# Primary human epidermal keratinocytes 7 days after a single UVA dose compared with mock-treated cells

Normal human epidermal keratinocytes were given a single 6 J/cm2 dose of ultraviolet-A from a solar UVA simulator, or were mock-treated, and were then cultured for 7 days. By that time the irradiated cells had stopped proliferating and stained for senescence-associated β-galactosidase. Senescent cells typically secrete a mix of matrix proteins, proteases and inflammatory factors known as the senescence-associated secretory phenotype.

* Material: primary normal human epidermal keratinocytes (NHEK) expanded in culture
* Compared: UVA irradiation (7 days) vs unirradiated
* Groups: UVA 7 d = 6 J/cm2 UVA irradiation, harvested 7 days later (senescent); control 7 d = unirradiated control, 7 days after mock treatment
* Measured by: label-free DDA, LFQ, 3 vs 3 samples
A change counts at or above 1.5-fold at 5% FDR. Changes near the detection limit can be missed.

Of 1114 proteins compared, 69 were higher and 90 lower in “UVA 7 d” than in “control 7 d”.

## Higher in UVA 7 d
* FN1 – Fibronectin | 5.8×, 3/3 agree
* UCHL1 – Ubiquitin carboxyl-terminal hydrolase isozyme L1 | 5×, 3/3 agree
* ALDH1A1 – Aldehyde dehydrogenase 1A1 | 4.3×, 3/3 agree
* SERPINE2 – Glia-derived nexin | 3.9×, 3/3 agree
* ITGA6 – Integrin alpha-6 | 3×, 3/3 agree
* F3 – Tissue factor | 2.9×, 3/3 agree
* KRT19 – Keratin, type I cytoskeletal 19 | 2.6×, 3/3 agree
* LAMA3 – Laminin subunit alpha-3 | 2.6×, 3/3 agree
* TFRC – Transferrin receptor protein 1 | 2.5×, 3/3 agree
* CAT – Catalase | 2.5×, 3/3 agree
* LAMC2 – Laminin subunit gamma-2 | 2.2×, 3/3 agree
* TGM2 – Protein-glutamine gamma-glutamyltransferase 2 | 2.2×, 3/3 agree
* COPG1 – Coatomer subunit gamma-1 | 2.1×, 3/3 agree
* VIM – Vimentin | 2.1×, 3/3 agree
* LAMB3 – Laminin subunit beta-3 | 2.1×, 3/3 agree
* ESYT1 – Extended synaptotagmin-1 | 2×, 3/3 agree
* DPYSL2 – Dihydropyrimidinase-related protein 2 | 2×, 3/3 agree
* GRN – Progranulin | 1.9×, 3/3 agree
* DHRS1 – Dehydrogenase/reductase SDR family member 1 | 1.9×, 2/2 agree
* GNS – N-acetylglucosamine-6-sulfatase | 1.9×, 3/3 agree
* KRT6A – Keratin, type II cytoskeletal 6A | 1.8×, 3/3 agree
* ITGB4 – Integrin beta-4 | 1.8×, 3/3 agree
* MFGE8 – Lactadherin | 1.8×, 3/3 agree
* ADIRF – Adipogenesis regulatory factor | 1.8×, 3/3 agree
* ALDH2 – Aldehyde dehydrogenase, mitochondrial | 1.8×, 3/3 agree
* SQSTM1 – Sequestosome-1 | 1.7×, 3/3 agree
* UPP1 – Uridine phosphorylase 1 | 1.7×, 3/3 agree
* RPL29 – Large ribosomal subunit protein eL29 | 1.7×, 2/2 agree
* PAFAH1B2 – Platelet-activating factor acetylhydrolase IB subunit alpha2 | 1.7×, 3/3 agree
* ACTC1/ACTA1/ACTA2/… – Actin, alpha cardiac muscle 1 | 1.7×, 3/3 agree
* PSAP – Prosaposin | 1.6×, 3/3 agree
* COL17A1 – Collagen alpha-1(XVII) chain | 1.6×, 3/3 agree
* LPXN – Leupaxin | 1.6×, 3/3 agree
* TRIM28 – Transcription intermediary factor 1-beta | 1.6×, 3/3 agree
* RAC2 – Ras-related C3 botulinum toxin substrate 2 | 1.5×, 3/3 agree
* NT5E – 5'-nucleotidase | 1.5×, 3/3 agree
* RAP1B/RAP1BL/RAP1A – Ras-related protein Rap-1b | 1.5×, 3/3 agree
* LASP1 – LIM and SH3 domain protein 1 | 1.5×, 3/3 agree
* ATP6V1B2 – V-type proton ATPase subunit B, brain isoform | 1.5×, 3/3 agree
* KRT15 – Keratin, type I cytoskeletal 15 | 1.5×, 3/3 agree

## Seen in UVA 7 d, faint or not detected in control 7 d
* EEF1A2 – Elongation factor 1-alpha 2 | 3/3 replicates
* H1-2 – Histone H1.2 | 3/3 replicates
* DLST – Dihydrolipoyllysine-residue succinyltransferase component of 2-oxoglutarate dehydrogenase complex, mitochondrial | 3/3 replicates
* DPYSL3 – Dihydropyrimidinase-related protein 3 | 3/3 replicates
* GSTM2 – Glutathione S-transferase Mu 2 | 3/3 replicates
* ANGPTL4 – Angiopoietin-related protein 4 | 3/3 replicates
* LANCL1 – Glutathione S-transferase LANCL1 | 3/3 replicates
* ILF2 – Interleukin enhancer-binding factor 2 | 3/3 replicates
* ENO2 – Gamma-enolase | 3/3 replicates
* HINT2 – Adenosine 5'-monophosphoramidase HINT2 | 3/3 replicates
* ADAMTS1 – A disintegrin and metalloproteinase with thrombospondin motifs 1 | 3/3 replicates
* PLIN2 – Perilipin-2 | 3/3 replicates
* PRKAR1A – cAMP-dependent protein kinase type I-alpha regulatory subunit | 3/3 replicates
* P4HA1 – Prolyl 4-hydroxylase subunit alpha-1 | 3/3 replicates
* ATP6V0D1 – V-type proton ATPase subunit d 1 | 3/3 replicates
* PTTG1IP – Pituitary tumor-transforming gene 1 protein-interacting protein | 3/3 replicates
* PPID – Peptidyl-prolyl cis-trans isomerase D | 3/3 replicates
* ANP32E – Acidic leucine-rich nuclear phosphoprotein 32 family member E | 3/3 replicates
* HP1BP3 – Heterochromatin protein 1-binding protein 3 | 3/3 replicates
* AGRN – Agrin | 3/3 replicates
* TJP2 – Tight junction protein 2 | 3/3 replicates
* CD2AP – CD2-associated protein | 3/3 replicates
* MOGS – Mannosyl-oligosaccharide glucosidase | 3/3 replicates
* DDX19A/DDX19B – ATP-dependent RNA helicase DDX19A | 3/3 replicates
* SELENBP1 – Methanethiol oxidase | 3/3 replicates
* STAM – Signal transducing adapter molecule 1 | 3/3 replicates
* RALY – RNA-binding protein Raly | 3/3 replicates
* ALDH5A1 – Succinate-semialdehyde dehydrogenase, mitochondrial | 3/3 replicates
* KIF13B/KIF13A – Kinesin-like protein KIF13B | 3/3 replicates

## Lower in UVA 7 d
* SERPINB13 – Serpin B13 | 4.2×, 2/2 agree
* CRABP2 – Cellular retinoic acid-binding protein 2 | 3.5×, 2/2 agree
* CRYAB – Alpha-crystallin B chain | 3.3×, 3/3 agree
* PSMA4 – Proteasome subunit alpha type-4 | 2.7×, 3/3 agree
* MX1 – Interferon-induced GTP-binding protein Mx1 | 2.6×, 3/3 agree
* ACTN1 – Alpha-actinin-1 | 2.5×, 3/3 agree
* VDAC1 – Non-selective voltage-gated ion channel VDAC1 | 2.3×, 3/3 agree
* ATP5PF – ATP synthase peripheral stalk subunit F6, mitochondrial | 2.3×, 2/2 agree
* KRT16 – Keratin, type I cytoskeletal 16 | 2.3×, 3/3 agree
* FABP5 – Fatty acid-binding protein 5 | 2.3×, 3/3 agree
* IARS2 – Isoleucine--tRNA ligase, mitochondrial | 2.3×, 3/3 agree
* IVL – Involucrin | 2.2×, 3/3 agree
* H4C1 – Histone H4 | 2.2×, 2/2 agree
* HSPB1 – Heat shock protein beta-1 | 2.1×, 3/3 agree
* TUFM – Elongation factor Tu, mitochondrial | 2×, 3/3 agree
* GPNMB – Transmembrane glycoprotein NMB | 2×, 3/3 agree
* EPPK1 – Epiplakin | 2×, 3/3 agree
* DST – Dystonin | 2×, 3/3 agree
* SLC25A5 – ADP/ATP translocase 2 | 1.9×, 3/3 agree
* CKB – Creatine kinase B-type | 1.9×, 3/3 agree
* MARCKS – Myristoylated alanine-rich C-kinase substrate | 1.9×, 2/2 agree
* S100A2 – Protein S100-A2 | 1.9×, 3/3 agree
* TRIM29 – Tripartite motif-containing protein 29 | 1.9×, 3/3 agree
* KRT17 – Keratin, type I cytoskeletal 17 | 1.8×, 3/3 agree
* VDAC2 – Non-selective voltage-gated ion channel VDAC2 | 1.8×, 3/3 agree
* ACTN4 – Alpha-actinin-4 | 1.8×, 3/3 agree
* PSMB4 – Proteasome subunit beta type-4 | 1.8×, 2/2 agree
* SLC25A11 – Mitochondrial 2-oxoglutarate/malate carrier protein | 1.8×, 2/2 agree
* RPLP2 – Large ribosomal subunit protein P2 | 1.8×, 3/3 agree
* RACK1 – Small ribosomal subunit protein RACK1 | 1.7×, 3/3 agree
* HADH – Hydroxyacyl-coenzyme A dehydrogenase, mitochondrial | 1.7×, 3/3 agree
* OAS3 – 2'-5'-oligoadenylate synthase 3 | 1.7×, 2/2 agree
* PSMB5 – Proteasome subunit beta type-5 | 1.7×, 3/3 agree
* SSBP1 – Single-stranded DNA-binding protein, mitochondrial | 1.7×, 3/3 agree
* YWHAE – 14-3-3 protein epsilon | 1.7×, 3/3 agree
* STAT1 – Signal transducer and activator of transcription 1-alpha/beta | 1.7×, 3/3 agree
* HADHA – Trifunctional enzyme subunit alpha, mitochondrial | 1.7×, 3/3 agree
* HADHB – Trifunctional enzyme subunit beta, mitochondrial | 1.7×, 3/3 agree
* TALDO1 – Transaldolase | 1.7×, 3/3 agree
* CBR1 – Carbonyl reductase [NADPH] 1 | 1.6×, 3/3 agree
* ATP5PD – ATP synthase peripheral stalk subunit d, mitochondrial | 1.6×, 3/3 agree
* TKT – Transketolase | 1.6×, 3/3 agree
* TPP1 – Tripeptidyl-peptidase 1 | 1.6×, 3/3 agree
* DDT/DDTL – D-dopachrome decarboxylase | 1.6×, 2/2 agree
* TYMP – Thymidine phosphorylase | 1.6×, 3/3 agree
* NCL – Nucleolin | 1.6×, 3/3 agree
* BASP1 – Brain acid soluble protein 1 | 1.6×, 3/3 agree
* PPIB – Peptidyl-prolyl cis-trans isomerase B | 1.6×, 3/3 agree
* SFN – 14-3-3 protein sigma | 1.6×, 3/3 agree
* CKMT1A – Creatine kinase U-type, mitochondrial | 1.6×, 3/3 agree
* CYB5R1 – NADH-cytochrome b5 reductase 1 | 1.5×, 3/3 agree
* UFM1 – Ubiquitin-fold modifier 1 | 1.5×, 2/2 agree
* TACSTD2 – Tumor-associated calcium signal transducer 2 | 1.5×, 3/3 agree
* PYGL – Glycogen phosphorylase, liver form | 1.5×, 3/3 agree
* CALM3/CALM2/CALM1 – Calmodulin-3 | 1.5×, 3/3 agree

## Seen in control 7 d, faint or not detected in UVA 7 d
* SLC25A3 – Solute carrier family 25 member 3 | 3/3 replicates
* SH3BGRL – Adapter SH3BGRL | 3/3 replicates
* SERPINB3/SERPINB4 – Serpin B3 | 3/3 replicates
* ATOX1 – Copper transport protein ATOX1 | 3/3 replicates
* TAGLN – Transgelin | 3/3 replicates
* VAMP8 – Vesicle-associated membrane protein 8 | 3/3 replicates
* RALA – Ras-related protein Ral-A | 3/3 replicates
* FAHD1 – Oxaloacetate tautomerase FAHD1, mitochondrial | 3/3 replicates
* DYNLL2 – Dynein light chain 2, cytoplasmic | 3/3 replicates
* PDHA1 – Pyruvate dehydrogenase E1 component subunit alpha, somatic form, mitochondrial | 3/3 replicates
* SUCLA2 – Succinate--CoA ligase [ADP-forming] subunit beta, mitochondrial | 3/3 replicates
* NIPSNAP2 – Protein NipSnap homolog 2 | 3/3 replicates
* LAMTOR1 – Ragulator complex protein LAMTOR1 | 3/3 replicates
* KRT23 – Keratin, type I cytoskeletal 23 | 3/3 replicates
* TP53I3 – Quinone oxidoreductase PIG3 | 3/3 replicates
* MICOS13 – MICOS complex subunit MIC13 | 3/3 replicates
* PPP3R1 – Calcineurin subunit B type 1 | 3/3 replicates
* ACSF2 – Medium-chain acyl-CoA ligase ACSF2, mitochondrial | 3/3 replicates
* IGFL3 – Insulin growth factor-like family member 3 | 3/3 replicates
* ATP5MF – ATP synthase F(0) complex subunit f, mitochondrial | 3/3 replicates
* ME2 – NAD-dependent malic enzyme, mitochondrial | 3/3 replicates
* PSMB8 – Proteasome subunit beta type-8 | 3/3 replicates
* FBL – rRNA 2'-O-methyltransferase fibrillarin | 3/3 replicates
* DDX60 – Probable ATP-dependent RNA helicase DDX60 | 3/3 replicates
* CAB39 – Calcium-binding protein 39 | 3/3 replicates
* TRIP10 – Cdc42-interacting protein 4 | 3/3 replicates
* ATP6V0A1 – V-type proton ATPase 116 kDa subunit a 1 | 3/3 replicates
* IDH3G – Isocitrate dehydrogenase [NAD] subunit gamma, mitochondrial | 3/3 replicates
* PGM2 – Phosphopentomutase | 3/3 replicates
* REXO2 – Oligoribonuclease, mitochondrial | 3/3 replicates
* ATXN2L – Ataxin-2-like protein | 3/3 replicates
* TRAP1 – Heat shock protein 75 kDa, mitochondrial | 3/3 replicates
* TOMM22 – Mitochondrial import receptor subunit TOM22 homolog | 3/3 replicates
* AFG3L2 – Mitochondrial inner membrane m-AAA protease component AFG3L2 | 3/3 replicates
* AP1G1 – AP-1 complex subunit gamma-1 | 3/3 replicates

The three laminin-332 subunits (LAMA3, LAMB3, LAMC2) are higher after UVA, as are fibronectin, SERPINE2, catalase and sequestosome-1, consistent with a senescent, secretory and antioxidant state. Several mitochondrial proteins are lower, including VDAC1, VDAC2, TUFM and ATP synthase subunits, as are the differentiation-associated proteins involucrin and KRT16. The irradiated cultures grow far less than the controls, so differences in cell density and differentiation may add to the direct effects of UVA.